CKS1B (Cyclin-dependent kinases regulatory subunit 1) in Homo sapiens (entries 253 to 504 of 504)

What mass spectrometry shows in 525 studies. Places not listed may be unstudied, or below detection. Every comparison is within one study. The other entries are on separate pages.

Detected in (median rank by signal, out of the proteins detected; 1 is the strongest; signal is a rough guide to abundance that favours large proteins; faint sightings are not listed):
- Calu-3 cells (Homo sapiens with Severe acute respiratory syndrome coronavirus 2) [rank 4100 of 7400 (2 studies, 4000 to 4200)]
- KURAMOCHI cells [rank 3400 of 5100 (1 study)]
- THP-1 cells (Homo sapiens with Semliki Forest virus) [rank 3400 of 4900 (1 study)]
- MRC-5 cells (Homo sapiens with Simian adenovirus Y25 with Severe acute respiratory syndrome coronavirus 2) [rank 3700 of 5900 (1 study)]
- jejunal enteroids [rank 4000 of 6700 (1 study)]
- aortic endothelial cells [rank 4500 of 8600 (1 study)]
- KM12 cells [rank 4000 of 6700 (1 study)]
- cerebral organoids [rank 4200 of 7200 (2 studies, 4100 to 4200)]
- gastric cancer cell lines [rank 4300 of 7500 (1 study)]
- Hep3B2.1-7 cells [rank 4000 of 6600 (1 study)]
- HaCaT cells (Homo sapiens with Human alphaherpesvirus 1) [rank 3700 of 5800 (1 study)]
- EA.hy926 cells [rank 4400 of 7900 (2 studies, 2800 to 6000)]
- KBM-7 cells [rank 4300 of 7500 (1 study)]
- AGS cells [rank 3600 of 5300 (3 studies, 3100 to 4600)]
- Huh7 cells (Homo sapiens with SARS coronavirus) [rank 4000 of 6500 (1 study)]
- LS180 cells [rank 5200 of 11000 (1 study)]
- HEL cells [rank 3700 of 5500 (1 study)]
- A549 cells (Homo sapiens with Human adenovirus C serotype 5) [rank 3800 of 5600 (1 study)]
- cervical squamous cell carcinoma cells [rank 4000 of 6300 (1 study)]
- KM12L4a cells [rank 3800 of 5600 (1 study)]
- T24 cells [rank 4500 of 7700 (2 studies, 3100 to 5900)]
- TEX cells [rank 4200 of 6800 (1 study)]
- ARPE-19 cells [rank 4200 of 6600 (2 studies, 3400 to 5000)]
- KM12SM cells [rank 4200 of 6700 (1 study)]
- OCI-Ly1 cells [rank 4600 of 7900 (1 study)]
- Calu-3 cells [rank 4400 of 7400 (1 study)]
- MRC-5 cells [rank 4000 of 5900 (1 study)]
- bone marrow mesenchymal stem cells [rank 4400 of 7100 (1 study)]
- MOLT-4 cells [rank 4100 of 6100 (1 study)]
- HMy2.C1R cells [rank 4600 of 7700 (1 study)]
- PEO1 cells [rank 4200 of 6300 (1 study)]
- OVCAR-3 cells [rank 4500 of 7300 (1 study)]
- BJ-5ta cells [rank 4200 of 6400 (1 study)]
- HUVEC [rank 4900 of 8500 (1 study)]
- umbilical vein endothelial cells [rank 4400 of 6700 (1 study)]
- kidney endothelial cells [rank 5000 of 8500 (1 study)]
- Ewing sarcoma cells [rank 4700 of 7300 (1 study)]
- TT cells [rank 4900 of 8100 (1 study)]
- Huh7 cells (Homo sapiens with MERS coronavirus) [rank 4600 of 6900 (1 study)]
- MAST109 cells [rank 5200 of 8700 (1 study)]
- SaOS-2 cells [rank 4700 of 7000 (1 study)]
- COR-L24 cells [rank 5200 of 8500 (1 study)]
- melanoma cells [rank 4800 of 7400 (1 study)]
- OV231 cells [rank 4800 of 7200 (1 study)]
- Mast97 cells [rank 5200 of 8700 (1 study)]
- ovarian tumor [rank 5400 of 8900 (1 study)]
- SU.86.86 cells [rank 5100 of 7900 (1 study)]
- lung endothelial cells [rank 5300 of 8500 (1 study)]
- 1321N1 cells [rank 6000 of 11000 (1 study)]
- iPSC-derived astrocytes (Homo sapiens with JC polyomavirus) [rank 5000 of 7600 (1 study)]
- MCF7 and T47D cells [rank 5000 of 7400 (1 study)]
- colon organoids [rank 5000 of 7500 (1 study)]
- cholangiocytes [rank 5100 of 7500 (1 study)]
- NALM-6 cells [rank 5400 of 8100 (1 study)]
- foreskin fibroblasts [rank 5800 of 8800 (1 study)]
- SK-MEL-28 cells [rank 6800 of 11000 (1 study)]

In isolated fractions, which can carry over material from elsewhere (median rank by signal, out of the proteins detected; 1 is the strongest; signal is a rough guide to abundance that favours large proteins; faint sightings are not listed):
- MDA-MB-231 cells, cytosol [rank 760 of 4200 (1 study)]
- HEK293 cells, nucleoplasm [rank 850 of 4000 (1 study)]
- SW480 cells, culture medium [rank 960 of 5100 (1 study)]
- neuroblastoma xenograft, plasma membrane [rank 1200 of 4500 (1 study)]
- LS1034 cells, culture medium [rank 1700 of 5700 (1 study)]

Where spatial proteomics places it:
- cytosol [NCI-H1975 cells, HEK293 cells, SGBS adipocytes, SGBS preadipocytes]
- nucleus [Flp-In 293 cells, CFBE41o- cells]

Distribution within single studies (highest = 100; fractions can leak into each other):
- haematopoietic and lymphoid cancer cell lines 100, breast cancer cell lines 72, autonomic ganglia cancer cell lines 53, prostate cancer cell lines 48, down to biliary tract cancer cell lines 20
- embryonic stem cells 100, embryoid bodies 71, foreskin fibroblasts 41
- Caki-1 cells 100, ECRF24 cells 68, ACHN cells 64, A-498 cells 44, down to Caki-2 cells 38
- RS4;11 cells 100, PL-21 cells 82, PLB-985 cells 79, OCI-AML3 cells 76, down to MOLM-13 cells 22
- SH-4 cells 100, SK-MEL-3 cells 67, G-361 cells 64, RPMI-7951 cells 42, down to A375 cells 19
- Huh7 cells 100, HuH-6 cells 91, HLF cells 74, HuH-1 cells 69, down to SNU-387 cells 9
- BLM cells 100, NCI-H1975 cells 77, SK-MEL-147 cells 70, NCI-H2030 cells 58, down to A431 cells 33
- SW1990 cells 100, HPAC cells 39, MIA PaCa-2 cells 25, PANC-1 cells 19, down to Panc 10.05 cells 9
- Huh7 cells 100, Huh-6 cells 92, HLF cells 74, HuH-1 cells 70, down to PH5CH-LTm cells 6
- PANC-1 cells 100, PANC-1 and stellate cell co-culture 67
- PANC-1 cells 100, PANC-1 and stellate cell co-culture 80
- K562 cells 100, NOMO-1 cells 85, MOLM-16 cells 41

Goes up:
- 22Rv1 prostate cancer cells vs benign RWPE-1 cells, both in MEM [human 22Rv1 prostate cancer cells vs human RWPE-1 benign prostate epithelial cells]: 2.6x (n=3)
- EBV infection (2 days) vs uninfected [primary B cells isolated from human peripheral blood and cultured]: 2.4x (n=3)
- EBV infection (4 days) vs uninfected [primary B cells isolated from human peripheral blood and cultured]: 5.7x (n=3)
- EBV infection (7 days) vs uninfected [primary B cells isolated from human peripheral blood and cultured]: 5.2x (n=3)
- EBV infection (14 days) vs uninfected [primary B cells isolated from human peripheral blood and cultured]: 5.6x (n=3)
- EBV infection (28 days) vs uninfected [primary B cells isolated from human peripheral blood and cultured]: 5x (n=3)
- SARS-CoV-2 infection (24 h) vs mock [human Calu-3 cells]: 1.3x (n=3)
- HNF4A DNA-binding domain deletion vs wild type, at day 16 [immature hepatocytes (day 16 of differentiation) derived from human embryonic stem cells]: quantified only in Day 16 DBD mutant (n=4)
- MG132 (from 2 h after infection) vs no MG132, in vaccinia virus infection at 12 h [human HFFF-TERT fibroblasts]: 1.7x (n=3)
- 15 h (M/early G1) vs 0 h after release from palbociclib arrest [human hTERT-RPE-1 cells synchronised with palbociclib]: 1.8x (n=2)
- iPSC 201B7 vs parental dermal fibroblasts [human induced pluripotent stem cells 201B7 vs human dermal fibroblasts HDF1388 in culture]: 2.2x (n=3)
- JC polyomavirus infection (day 21) vs mock infection [small extracellular vesicles from the supernatant of human iPSC-derived astrocytes]: quantified only in JCPyV D21 (n=4)
- JC polyomavirus infection (day 28) vs mock infection [small extracellular vesicles from the supernatant of human iPSC-derived astrocytes]: 5.1x (n=4)
- passage 0 vs day 17 of differentiation [human induced pluripotent stem cells differentiated into keratinocytes in culture]: 1.6x (n=5)
- day 1 vs day 0 of doxycycline-induced NGN3 differentiation [human NGN3-inducible iPSC-derived neurons (NGN3m line) differentiated in culture]: 3.1x (n=3)
- erdafitinib-resistant vs parental [human JMSU1 bladder cancer cells]: 1.6x (n=3)
- pitavastatin plus GGPP vs pitavastatin alone, in BRAF-inhibitor resistant cells [human K029A melanoma cells]: 1.6x (n=3)
- squamous cell carcinoma vs adenocarcinoma [early-stage non-small cell lung cancer tumours]: 1.4x (n=32)
- large cell carcinoma vs adenocarcinoma [early-stage non-small cell lung cancer tumours]: 1.5x (n=22)
- large cell neuroendocrine carcinoma vs adenocarcinoma [early-stage non-small cell lung cancer tumours]: 1.5x (n=10)
- Melbourne Medium vs conventional DMEM, both in 2D culture [human MDA-MB-231 breast cancer cells]: 1.8x (n=4)
- TR-57 (150 nM, 48 h) vs DMSO vehicle [human MDA-MB-231 triple-negative breast cancer cells]: 1.6x (n=11)
- DNMT3L knockout vs wild type [chromatin-enriched fraction of human H9 naive pluripotent stem cells]: 1.9x (n=3)
- PC3 prostate cancer cells vs benign RWPE-1 cells, both in MEM [human PC3 prostate cancer cells vs human RWPE-1 benign prostate epithelial cells]: 1.6x (n=3)
- 48 h after enzymatic dissociation vs undissociated monolayer [human induced pluripotent stem cell-derived retinal pigment epithelium monolayers]: 3.6x (n=3)
- prostratin vs untreated [human U1 promonocytic cells latently infected with HIV-1]: 1.3x (n=3)
- temozolomide for 6 days vs untreated [human U251 glioblastoma cells under continuous temozolomide treatment]: 2.2x (n=5)
- temozolomide for 21 days vs untreated [human U251 glioblastoma cells under continuous temozolomide treatment]: 1.7x (n=5)
- 32 °C vs 37 °C in non-silencing control cells [human U-2 OS osteosarcoma cells]: 2.1x (n=4)
- 32 °C vs 37 °C in CPSF6 knockdown cells [human U-2 OS osteosarcoma cells]: 5.2x (n=4)

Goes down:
- 6 Gy irradiation (48 h) vs untreated, in PBRM1 knockout cells [human 1BR3-hTERT immortalized fibroblasts]: 2.4x (n=2)
- riboflavin-deficient vs 1 µM riboflavin medium, 144 h [human A375 melanoma cells]: 1.6x (n=5)
- CR-1-31-B (10 nM, 36 h) vs DMSO [BRAF-inhibitor-resistant human A375R melanoma cells selected with PLX4032]: 2.2x (n=4)
- RTCB knockout vs non-targeting control, both pre-treated with interferon alpha [human A549 lung adenocarcinoma cells pre-treated with interferon alpha]: 2x (n=4)
- dexamethasone (1 µM, 48 h) vs untreated [human A549 lung adenocarcinoma cells]: 1.7x (n=4)
- 4 Gy ionizing radiation vs unirradiated, both control siRNA [human A549 lung carcinoma cells]: 2.2x (n=3)
- 4 Gy ionizing radiation vs unirradiated, both PRDX6 knockdown [human A549 lung carcinoma cells]: 2.4x (n=3)
- SARS-CoV-2 infection (24 h) vs mock [human A549-ACE2 cells]: 1.6x (n=4)
- tubercidin vs DMSO, SARS-CoV infected [human A549-ACE2 cells]: 2x (n=4)
- tubercidin vs DMSO, SARS-CoV-2 infected [human A549-ACE2 cells]: 1.8x (n=4)
- doxycycline-induced EWSR1-FLI1 knockdown vs untreated [human A673 Ewing sarcoma cells with doxycycline-inducible EWSR1-FLI1 shRNA]: 2.5x (n=3)
- LPS (24 h) vs untreated [differentiated polarized monolayers of human ARPE-19 cells]: 2.1x (n=3)
- MitoQ vs untreated [human BE(2)-C MYCN-amplified neuroblastoma cells]: 1.8x (n=3)
- 20 µM E2 vs untreated [human BT474 breast cancer cells]: 2.2x (n=4)
- tazemetostat vs DMSO, wild-type HIV-1 infection [human CD4+ T cells infected in vitro with wild-type HIV-1]: 2.7x (n=6)
- FBL knockdown vs scrambled control, 96 h [cultured human cells]: 1.4x (n=3)
- STM METTL3 inhibitor vs DMSO [cultured human cells]: 1.4x (n=4)
- 14 days of differentiation (PBS) vs undifferentiated [human neural stem cells differentiated in culture for 14 days vs human neural stem cells in culture]: 3.2x (n=3)
- embryoid body differentiation vs undifferentiated stem cells [embryoid bodies differentiated from human HS980 embryonic stem cells vs human HS980 embryonic stem cells]: 1.4x (n=3)
- doxycycline-induced EWSR1-FLI1 knockdown vs untreated [human EW-1 Ewing sarcoma cells with doxycycline-inducible EWSR1-FLI1 shRNA]: 2.8x (n=3)
- YRDC knockdown vs control knockdown, both in high threonine medium [human GSC456 glioblastoma stem cells]: 2.2x (n=4)
- gefitinib-resistant HCC827/GR vs parental HCC827 [human HCC827 lung adenocarcinoma cells]: 5.6x (n=3)
- TGFB1 (10 ng/mL, 48 h) vs untreated [human HCCLM3 hepatocellular carcinoma cells]: 2.3x (n=3)
- 40 µM berberine vs DMSO control [human HCT116 colon cancer cells]: quantified only in control (n=3, technical repeats)
- MRPS27 knockout vs wild type [human HEK293 cells]: 1.8x (n=4)
- BI03058451 (1 µM, 24 h) vs DMSO [human HEK293 cells]: 2.3x (n=3)
- cycloheximide (100 µg/ml, 24 h) vs DMSO [human HEK293 cells]: 2.4x (n=3)
- CC-885 (1 µM, 24 h) vs DMSO [human HEK293 cells]: 2.2x (n=3)
- chronic heat stress 39 °C for 1 day vs 37 °C, Hsp90α knockout [human HEK293T cells]: 1.7x (n=3)
- PRMT6 knockout vs none, both in JMJD5 knockout cells [human HepG2 cells]: 2.3x (n=3)
- simvastatin (25 µM, 48 h) vs vehicle control [human HepG2 cells]: 4.9x (n=3, technical repeats)
- vaccinia virus 8 h vs 18 h mock [human HFFF-TERT fibroblasts]: 1.4x (n=3)
- vaccinia virus 12 h vs 18 h mock [human HFFF-TERT fibroblasts]: 1.9x (n=3)
- vaccinia virus 18 h vs 18 h mock [human HFFF-TERT fibroblasts]: 2.9x (n=3)
- MVA infection with cytosine arabinoside (18 h) vs mock-infected [human HFFF-TERT telomerase-immortalised foreskin fibroblasts]: 1.5x (n=2)
- HK83 Δhcp vs wild-type HK83, both with A. actinomycetemcomitans JP2 [immortalized human gingival keratinocyte HGEK-16 cells]: 2.4x (n=6)
- HK83 Δtle5 Δglh vs wild-type HK83, both with A. actinomycetemcomitans JP2 [immortalized human gingival keratinocyte HGEK-16 cells]: 2.2x (n=6)
- venetoclax-azacitidine resistant subline vs parental [human HL-60 acute myeloid leukemia cells]: 1.6x (n=4)
- narciclasine (24 h) vs DMSO [human HMC3 microglial cells]: 1.8x (n=3)
- Torin2 (24 h) vs DMSO [human HMC3 microglial cells]: 1.6x (n=3)
- RSL3 vs vehicle (DMSO) [human HT-1080 fibrosarcoma cells]: 1.9x (n=3)
- PHD2 and GSTP1 double knockout vs control [human HT29 colorectal cancer cells]: 1.8x (n=3)
- 50 µM mitragynine (24 h) vs DMSO vehicle [human HT-29 colorectal adenocarcinoma cells]: 1.6x (n=5)
- MERS-CoV infection (24 h) vs mock [human Huh7 hepatoma cells]: 1.6x (n=3)
- Zika virus infection vs mock, in empty-vector control cells [human Huh7.5 hepatoma cells transduced with lentivirus]: quantified only in control mock (n=4)
- replicative senescent vs proliferative [NP-40-soluble fraction of human IMR90 lung fibroblasts]: quantified only in Proliferative (n=4)
- DMAG-17 (3 days) vs untreated [proliferative early-passage human IMR90 lung fibroblasts]: 2.5x (n=3)
- serum starvation (0.01% FBS, 1 day) vs complete medium [proliferative early-passage human IMR90 lung fibroblasts]: 6.8x (n=3)
- replicative senescent vs proliferative cells [human IMR90 lung fibroblasts]: 1.5x (n=4)
- replicative senescence vs proliferative cells [human IMR90 lung fibroblasts]: 2.4x (n=4)
- replicative senescence vs proliferative [human IMR90 lung fibroblasts]: 1.8x (n=4)
- replicative senescence vs proliferative, both treated with 8 uM Bortezomib for 4 h [human IMR90 lung fibroblasts]: 1.8x (n=4)
- induced hepatocytes vs iPSCs, both control [induced hepatocytes differentiated from human iPSCs in culture vs human induced pluripotent stem cells]: quantified only in iPSC control (n=5)
- day 1 vs day 0 of neuronal differentiation [H9 human embryonic stem cells differentiating into induced neurons by NGN2 induction]: 1.9x (n=2)
- day 2 vs day 0 of neuronal differentiation [H9 human embryonic stem cells differentiating into induced neurons by NGN2 induction]: 1.8x (n=2)
- day 4 vs day 0 of neuronal differentiation [H9 human embryonic stem cells differentiating into induced neurons by NGN2 induction]: 2.9x (n=2)
- day 6 vs day 0 of neuronal differentiation [H9 human embryonic stem cells differentiating into induced neurons by NGN2 induction]: 6.1x (n=2); this study has 2 more such comparisons
- day 7 of neuronal induction vs undifferentiated iPSCs [human iPSC-derived cells carrying doxycycline-inducible NGN2, cultured feeder-free]: quantified only in iPSC (n=3)
- day 14 of neuronal induction vs undifferentiated iPSCs [human iPSC-derived cells carrying doxycycline-inducible NGN2, cultured feeder-free]: 6.9x (n=3)
- day 60 vs day 5 of maturation, wild type [human iPSC-derived cardiomyocytes]: quantified only in WT day 5 (n=3)
- day 60 vs day 5 of maturation, cTnC D65A mutant [human iPSC-derived cardiomyocytes]: 140x (n=3)
- day 17 of differentiation vs day 0 [human induced pluripotent stem cells differentiated into keratinocytes in culture]: 4.5x (n=5)
- day 5 vs day 0 of doxycycline-induced NGN3 differentiation [human NGN3-inducible iPSC-derived neurons (NGN3m line) differentiated in culture]: quantified only in Day 0 (n=3)
- day 5 vs day 3 of doxycycline-induced NGN3 differentiation [human NGN3-inducible iPSC-derived neurons (NGN3m line) differentiated in culture]: quantified only in Day 3 (n=3)
- day 4 of differentiation vs day 0 iPSCs [human Ff-I01 iPSCs differentiated into hepatocyte-like cells in 2D culture]: 2.3x (n=2)
- day 7 of differentiation vs day 0 iPSCs [human Ff-I01 iPSCs differentiated into hepatocyte-like cells in 2D culture]: 3x (n=3)
- day 9 of differentiation vs day 0 iPSCs [human Ff-I01 iPSCs differentiated into hepatocyte-like cells in 2D culture]: 2.4x (n=3)
- day 11 of differentiation vs day 0 iPSCs [human Ff-I01 iPSCs differentiated into hepatocyte-like cells in 2D culture]: 3.9x (n=3); this study has 3 more such comparisons
- pitavastatin (24 h) vs DMSO, in BRAF-inhibitor resistant cells [human K029A melanoma cells]: 1.6x (n=3)
- differentiation day 1 (24 h) vs proliferating myoblasts (day -1) [immortalized human KM155C25 skeletal muscle satellite cells]: 2.1x (n=3)
- differentiation day 2 (48 h) vs proliferating myoblasts (day -1) [immortalized human KM155C25 skeletal muscle satellite cells]: 4.8x (n=3)
- differentiation day 3 (72 h) vs proliferating myoblasts (day -1) [immortalized human KM155C25 skeletal muscle satellite cells]: 5.8x (n=3)
- differentiation day 4 (96 h) vs proliferating myoblasts (day -1) [immortalized human KM155C25 skeletal muscle satellite cells]: 6.1x (n=3)
- MALAT1 knockdown vs negative control [human LM3 hepatocellular carcinoma cells]: 2x (n=3)
- 10 nM R1881 vs ethanol vehicle [human LNCaP cells grown in charcoal-stripped serum medium]: 4.4x (n=3)
- compound T (48 h) vs DMSO [human LNCaP cells]: 20x (n=3)
- day 15 of differentiation vs day 0, wild type [human LUHMES cells differentiated towards neurons in culture]: 7.3x (n=3)
- STARD7 shRNA knockdown vs control shRNA [human MCF7 breast cancer cells]: 5.6x (n=3)
- CD44 siRNA knockdown vs control [human MDA-MB-231 breast cancer cells]: 1.5x (n=3)
- palbociclib (7 days) vs DMSO, in serum-containing medium [human MDA-MB-231 breast cancer cells]: 3.2x (n=2)
- palbociclib (7 days) vs DMSO, serum-free medium for the last 24 h [human MDA-MB-231 breast cancer cells]: 2.7x (n=3)
- palbociclib (7 days) vs DMSO [serum-free culture medium of human MDA-MB-231 breast cancer cells]: 2.3x (n=3)
- radioresistant vs parental (radiosensitive) [human MDA-MB-231 triple-negative breast cancer cells]: 1.7x (n=3)
- doxycycline-induced CTTN knockdown vs uninduced [Mel-167 circulating melanoma tumor cell line with doxycycline-inducible CTTN shRNA]: 4.2x (n=3)
- doxycycline-induced EWSR1-FLI1 knockdown vs untreated [human MHH-ES-1 Ewing sarcoma cells with doxycycline-inducible EWSR1-FLI1 shRNA]: 4.1x (n=3)
- JPH203 vs untreated [human MIA PaCa-2 pancreatic cancer cells]: 2.2x (n=3)
- FT709 (10 µM, 24 h) vs DMSO [human MiaPaCa-2 pancreatic cancer cells]: 1.6x (n=6)
- pomalidomide (24 h) vs DMSO [human MM.1S multiple myeloma cells]: 1.5x (n=2)
- palbociclib (24 h) vs DMSO [human MM.1S multiple myeloma cells]: 2.2x (n=2)
- YKL-06-102 (24 h) vs DMSO [human MM.1S multiple myeloma cells]: 2.2x (n=2)
- E14 (1 µM, 18 h) vs DMSO [human MM.1S multiple myeloma cells]: 1.9x (n=4)
- 100 nM crenolanib vs DMSO control [human MOLM-14 acute myeloid leukemia cells]: 4.9x (n=3)
- crenolanib plus HPI-1 combination vs DMSO control [human MOLM-14 acute myeloid leukemia cells]: 3.1x (n=3)
- differentiation time point 10 vs time point 1 [human iPSC-derived patterned motor neurons]: 4.3x (n=2)
- IFN-γ (48 h) vs no IFN-γ, both with PTP4A1 siRNA [human NCI-H1944 lung adenocarcinoma cells]: 1.4x (n=3)
- compound T (48 h) vs DMSO [human NCI-H660 cells]: 3.4x (n=3)
- DOT1L inhibitor plus EZH2 inhibitor vs DMSO [human OCI-Ly18 diffuse large B cell lymphoma cells]: 1.8x (n=4)
- doxycycline-induced CDS2 knockout vs DMSO vehicle [human OMM2.5 uveal melanoma cells expressing Cas9 with a doxycycline-inducible CDS2 sgRNA]: 1.7x (n=3)
- vvDD-IL2 vaccinia virus infection vs mock [human PANC-1 pancreatic carcinoma cells]: 1.5x (n=4)
- PRLX-93936 (500 nM, 10 h) vs DMSO [human PANC-1 pancreatic cancer cells]: 1.8x (n=3)
- sotorasib (3 days) vs DMSO [human pancreatic ductal adenocarcinoma cells]: 1.7x (n=3)
- sotorasib (5 days) vs DMSO [human pancreatic ductal adenocarcinoma cells]: 2.2x (n=3)
- day 59 duct-like organoids vs day 13 pancreatic progenitors [pancreatic cells differentiated in vitro from human embryonic stem cell line HUES8]: 1.6x (n=3)
- compound T (48 h) vs DMSO [human PC3 cells]: 8.2x (n=3)
- β-boswellic acid (50 µM, 48 h) vs untreated [human PC-3 prostate cancer cells]: 2.5x (n=3)
- doxycycline-induced EWSR1-FLI1 knockdown vs untreated [human POE Ewing sarcoma cells with doxycycline-inducible EWSR1-FLI1 shRNA]: 2.2x (n=3)
- olaparib plus abiraterone vs olaparib alone (24 h) [patient-derived organoids from metastatic prostate cancer (line B110L)]: 1.5x (n=2)
- doxycycline-induced EWSR1-FLI1 knockdown vs untreated [human RD-ES Ewing sarcoma cells with doxycycline-inducible EWSR1-FLI1 shRNA]: 1.7x (n=3)
- day 3 vs day 0 of neuronal induction, 2D culture [human ReNcell neural stem cells differentiated into neurons]: 7.3x (n=2)
- day 8 vs day 0 of neuronal induction, 2D culture [human ReNcell neural stem cells differentiated into neurons]: 16x (n=2)
- day 18 vs day 0 of neuronal induction, 2D culture [human ReNcell neural stem cells differentiated into neurons]: 4.4x (n=2)
- day 3 vs day 0 of neuronal induction, 3D culture [human ReNcell neural stem cells differentiated into neurons]: 2.3x (n=2); this study has 2 more such comparisons
- 10 µM TBBPA vs DMSO (8 days) [in vitro differentiated human SGBS adipocytes]: 4.4x (n=4)
- FT671 vs DMSO, undifferentiated [human SH-SY5Y neuroblastoma cells]: 1.8x (n=3)
- retinoic acid in 10% FBS for 6 days vs undifferentiated [human SH-SY5Y neuroblastoma cells]: 2.8x (n=3)
- retinoic acid then retinoic acid plus TPA in 10% FBS for 6 days vs undifferentiated [human SH-SY5Y neuroblastoma cells]: 3.8x (n=3)
- retinoic acid in 3% FBS for 6 days vs undifferentiated [human SH-SY5Y neuroblastoma cells]: 1.8x (n=3)
- retinoic acid then retinoic acid plus TPA in 3% FBS for 6 days vs undifferentiated [human SH-SY5Y neuroblastoma cells]: 2.1x (n=3)
- differentiation for 10 days vs undifferentiated, wild type [human SH-SY5Y neuroblastoma cells]: 9.7x (n=3)
- 500 nM decitabine vs untreated [human SKOV3-IP1 ovarian cancer cells]: 2.6x (n=3)
- DOT1L inhibitor plus EZH2 inhibitor vs DMSO [human SU-DHL-6 diffuse large B cell lymphoma cells]: 1.5x (n=4)
- FB23-2 (8 µM, 24 h) vs DMSO [patient-derived SU-DIPGXIII diffuse midline glioma cells]: 3.7x (n=3)
- hypoxia vs normoxia, both at pH 6.4 [human SW1222 colorectal cancer cells]: 3.1x (n=3)
- acidic pH 6.4 vs pH 7.4, both in hypoxia [human SW1222 colorectal cancer cells]: 2.7x (n=3)
- day 60 vs day 40 [intact dorsal forebrain-enriched telencephalic organoids grown from human H9 embryonic stem cells]: 1.9x (n=3)
- day 90 vs day 60 [intact dorsal forebrain-enriched telencephalic organoids grown from human H9 embryonic stem cells]: 1.6x (n=3)
- 20 nm ammonium gold nanoparticles (15 µg/mL, 24 h) vs untreated [undifferentiated human THP-1 monocytic cells]: 5.4x (n=3)
- PMA-differentiated M0 macrophages vs undifferentiated THP-1 monocytes [PMA-differentiated human THP-1 macrophages vs human THP-1 cells]: quantified only in THP-1 monocytes (n=3)
- Nutlin-3a (24 h) vs DMSO, in parental cells [human U2OS osteosarcoma cells]: 2x (n=10)
- Nutlin-3a (24 h) vs DMSO, in RFX7 knock-out cells [human U2OS osteosarcoma cells]: 1.6x (n=10)
- CPSF6 knockdown vs non-silencing control, both at 39 °C [human U-2 OS osteosarcoma cells]: 2x (n=4)
- DON vs untreated [human U937 promonocytic cells]: 1.5x (n=3)
- DON plus prostratin vs untreated [human U937 promonocytic cells]: 1.4x (n=3)
- TBXT-inhibiting DARPin D4 vs control DARPin E3_5, both with IGFBP3 knockout [human UM-Chor1 chordoma cells expressing Cas9]: 5.6x (n=3)
- 100 mM ethanol for 48 h vs untreated [human VL-17A cells (HepG2 derivative overexpressing alcohol dehydrogenase and CYP2E1)]: 1.8x (n=5)
- TA shRNA knockdown vs no knockdown, both with doxycycline for 9 days [human WaGa Merkel cell carcinoma cells]: quantified only in control (n=3)
- etoposide-resistant WERI-ETOR vs parental WERI-RB1 [human WERI-RB1 retinoblastoma cells]: 3.7x (n=5)

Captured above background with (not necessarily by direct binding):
- HBc-HA pull-down vs empty vector control pull-down [anti-HA pull-downs from human HepG2-NTCP cells transfected with empty vector or HA-tagged hepatitis B virus core protein]: quantified only in HBc-HA (n=3)

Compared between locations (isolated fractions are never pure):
- nucleus vs cytosol, resting cells [Homo sapiens CD4+ T cells]: 3x lower (n=3)
- membrane/organelle fraction vs cytosol, resting cells [Homo sapiens CD4+ T cells]: 2.2x lower (n=3)
- nucleus vs cytoplasm in mock-infected cells [Homo sapiens cultured cells]: 8.8x lower (n=4)
- cultured fibroblasts vs cultured keratinocytes [Homo sapiens]: 6.2x higher (n=5)
- foreskin fibroblasts vs HS980 embryonic stem cells [Homo sapiens]: 2.4x lower (n=3)
- immortalized HCMEC/D3 cells vs primary HBMVEC [Homo sapiens]: 2x higher (n=3)
- HepG2 cells vs PH5CH hepatocytes [Homo sapiens]: 2.9x lower (n=3)

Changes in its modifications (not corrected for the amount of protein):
- K4 ubiquitination (GlyGly-Lys) (P61024): SARS-CoV-2 infection (24 h) vs mock [human A549-ACE2 cells]: 1.6x lower (n=4)
- S39 phosphorylation (P61024): 10% serum (10 min) vs untreated [human DLD-1 cells]: 13x higher (n=4)